Virotrap interactors of the EIF4A1 N-terminal proteoform versus full-length EIF4A1 in human HEK293T cells

EIF4A1 is a DEAD-box RNA helicase that, together with the scaffold eIF4G and the cap-binding protein eIF4E, forms the eIF4F complex that unwinds mRNA leaders to start cap-dependent translation; PDCD4 inhibits it by direct binding. Baits fused to HIV-1 GAG were packed into virus-like particles that bud from transfected HEK293T cells and captured from the medium via a FLAG-tagged envelope protein. The full-length helicase is compared with an N-terminal proteoform from the same gene.

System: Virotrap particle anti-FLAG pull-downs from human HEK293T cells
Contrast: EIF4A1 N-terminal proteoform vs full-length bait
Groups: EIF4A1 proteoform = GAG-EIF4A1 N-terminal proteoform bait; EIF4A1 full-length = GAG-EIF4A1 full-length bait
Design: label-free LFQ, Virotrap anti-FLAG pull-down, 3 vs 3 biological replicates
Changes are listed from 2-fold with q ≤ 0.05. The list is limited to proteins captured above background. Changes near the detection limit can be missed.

Of 534 proteins tested, 56 were higher and 18 lower in “EIF4A1 proteoform” than in “EIF4A1 full-length”.

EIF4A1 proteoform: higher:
Transitional endoplasmic reticulum ATPase (VCP): 18-fold, 3/3 agree
UBX domain-containing protein 1 (UBXN1): 18-fold, 3/3 agree
UV excision repair protein RAD23 homolog B (RAD23B): 8.4-fold, 3/3 agree
Stress-induced-phosphoprotein 1 (STIP1): 8.3-fold, 3/3 agree
Proteasome subunit alpha type-2 (PSMA2): 6.7-fold, 3/3 agree
Proteasome subunit beta type-4 (PSMB4): 5.6-fold, 3/3 agree
Proteasome subunit alpha type-3 (PSMA3): 5.2-fold, 3/3 agree
Proteasome subunit alpha type-6 (PSMA6): 4.9-fold, 3/3 agree
Proteasome subunit alpha type-1 (PSMA1): 4.9-fold, 3/3 agree
Proteasome subunit alpha type-7 (PSMA7/PSMA8): 4.3-fold, 3/3 agree
Proteasome subunit beta type-5 (PSMB5): 3.9-fold, 3/3 agree
Proteasome subunit beta type-6 (PSMB6): 3.7-fold, 3/3 agree
Proteasome subunit beta type-3 (PSMB3): 3.7-fold, 3/3 agree
Proteasome subunit beta type-2 (PSMB2): 3.5-fold, 3/3 agree
E3 ubiquitin-protein ligase TRIM32 (TRIM32): 3.2-fold, 3/3 agree
Neuropilin-2 (NRP2): 3.1-fold, 3/3 agree
26S proteasome non-ATPase regulatory subunit 4 (PSMD4): 3.1-fold, 3/3 agree
26S proteasome non-ATPase regulatory subunit 14 (PSMD14): 3-fold, 3/3 agree
DnaJ homolog subfamily C member 7 (DNAJC7): 2.8-fold, 3/3 agree
26S proteasome non-ATPase regulatory subunit 1 (PSMD1): 2.8-fold, 3/3 agree
Proteasome subunit beta type-1 (PSMB1): 2.7-fold, 3/3 agree
26S proteasome regulatory subunit 4 (PSMC1): 2.7-fold, 3/3 agree
26S proteasome non-ATPase regulatory subunit 13 (PSMD13): 2.7-fold, 3/3 agree
26S proteasome non-ATPase regulatory subunit 12 (PSMD12): 2.5-fold, 3/3 agree
26S proteasome non-ATPase regulatory subunit 2 (PSMD2): 2.5-fold, 3/3 agree
DnaJ homolog subfamily B member 1 (DNAJB1): 2.5-fold, 3/3 agree
26S proteasome non-ATPase regulatory subunit 6 (PSMD6): 2.5-fold, 3/3 agree
Thiamine transporter 1 (SLC19A2): 2.4-fold, 3/3 agree
26S proteasome regulatory subunit 10B (PSMC6): 2.4-fold, 3/3 agree
Cyclin-dependent kinase inhibitor 2A (CDKN2A): 2.4-fold, 3/3 agree
26S proteasome regulatory subunit 8 (PSMC5): 2.4-fold, 3/3 agree
26S proteasome non-ATPase regulatory subunit 11 (PSMD11): 2.4-fold, 3/3 agree
26S proteasome regulatory subunit 6A (PSMC3): 2.3-fold, 3/3 agree
26S proteasome regulatory subunit 7 (PSMC2): 2.3-fold, 3/3 agree
2',3'-cyclic-nucleotide 3'-phosphodiesterase (CNP): 2.3-fold, 3/3 agree
26S proteasome non-ATPase regulatory subunit 7 (PSMD7): 2.3-fold, 3/3 agree
Membrane cofactor protein (CD46): 2.3-fold, 3/3 agree
26S proteasome non-ATPase regulatory subunit 3 (PSMD3): 2.2-fold, 3/3 agree
Heat shock protein HSP 90-alpha (HSP90AA1): 2.2-fold, 3/3 agree
Ubiquitin-conjugating enzyme E2 N (UBE2N/UBE2NL): 2.1-fold, 3/3 agree
DnaJ homolog subfamily C member 5 (DNAJC5): 2.1-fold, 3/3 agree
Helicase MOV-10 (MOV10): 2.1-fold, 3/3 agree
Sushi domain-containing protein 5 (SUSD5): 2.1-fold, 3/3 agree
26S proteasome regulatory subunit 6B (PSMC4): 2-fold, 3/3 agree
Myeloid leukemia factor 2 (MLF2): 2-fold, 3/3 agree
Regulator of nonsense transcripts 1 (UPF1): 2-fold, 3/3 agree

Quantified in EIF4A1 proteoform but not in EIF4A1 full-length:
Ubiquitin-conjugating enzyme E2 variant 2 (UBE2V2/UBE2V1): 3/3 replicates
FAS-associated factor 1 (FAF1): 3/3 replicates
Ubiquitin thioesterase OTU1 (YOD1): 3/3 replicates
Phospholipase A-2-activating protein (PLAA): 3/3 replicates
TRAF-type zinc finger domain-containing protein 1 (TRAFD1): 3/3 replicates
Serine/arginine-rich splicing factor 5 (SRSF5): 3/3 replicates
UBX domain-containing protein 6 (UBXN6): 3/3 replicates
UV excision repair protein RAD23 homolog A (RAD23A): 3/3 replicates
Thioredoxin-like protein 1 (TXNL1): 3/3 replicates
Signal recognition particle 14 kDa protein (SRP14): 3/3 replicates

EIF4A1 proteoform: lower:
Eukaryotic translation initiation factor 4 gamma 1 (EIF4G1): 350-fold, 3/3 agree
Eukaryotic translation initiation factor 4 gamma 2 (EIF4G2): 120-fold, 3/3 agree
ATP-dependent RNA helicase DDX1 (DDX1): 21-fold, 3/3 agree
Eukaryotic translation initiation factor 4E (EIF4E): 7.4-fold, 3/3 agree
ATP-dependent RNA helicase DDX3X (DDX3X/DDX3Y): 3.2-fold, 3/3 agree
Polyadenylate-binding protein 4 (PABPC4): 2.8-fold, 3/3 agree
RNA-splicing ligase RtcB homolog (RTCB): 2.7-fold, 3/3 agree
Polyadenylate-binding protein 1 (PABPC1/PABPC3): 2.2-fold, 3/3 agree
Y-box-binding protein 1 (YBX1): 2.2-fold, 3/3 agree

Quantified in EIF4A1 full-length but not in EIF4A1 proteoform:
Eukaryotic translation initiation factor 4H (EIF4H): 3/3 replicates
Eukaryotic translation initiation factor 4 gamma 3 (EIF4G3): 3/3 replicates
Eukaryotic translation initiation factor 4B (EIF4B): 3/3 replicates
Programmed cell death protein 4 (PDCD4): 3/3 replicates
Protein FAM98A (FAM98A): 3/3 replicates
Casein kinase I isoform alpha (CSNK1A1): 3/3 replicates
YTH domain-containing family protein 2 (YTHDF2): 3/3 replicates
Cytoskeleton-associated protein 2 (CKAP2): 3/3 replicates
Coiled-coil and C2 domain-containing protein 1A (CC2D1A): 3/3 replicates

The full-length bait pulls down the translation initiation machinery, namely eIF4G1, eIF4G2, eIF4E and PABPs, while eIF4G3, eIF4B, eIF4H and PDCD4 were not detected with the proteoform. The proteoform instead gathers VCP with its adaptors UBXN1, FAF1, YOD1 and PLAA, proteasome subunits, RAD23A/B and chaperones such as STIP1 and DNAJB1. That is a protein quality-control signature suggesting the truncated helicase folds poorly.